## Felis catus Delta-1-pyrroline-5-carboxylate synthase (ALDH18A1) [A0ABI7WVH9]

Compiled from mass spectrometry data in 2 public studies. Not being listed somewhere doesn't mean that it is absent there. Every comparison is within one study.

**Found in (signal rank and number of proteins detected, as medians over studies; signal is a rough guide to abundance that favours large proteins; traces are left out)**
renal cortex  no. 700 of 2600 (1 study)
oocytes  no. 810 of 3200 (1 study)
renal medulla  no. 1200 of 2400 (1 study)